Rattus norvegicus aldose reductase (rCG_27939) [A6IEL9]

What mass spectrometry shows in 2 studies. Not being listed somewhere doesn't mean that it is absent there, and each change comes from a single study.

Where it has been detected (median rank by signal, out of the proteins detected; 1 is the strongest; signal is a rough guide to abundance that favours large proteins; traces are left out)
* cerebellar white matter	no. 740 of 4900 (1 study)
* cerebellum molecular layer	no. 1400 of 5100 (1 study)
* visual cortex	no. 1300 of 1900 (1 study)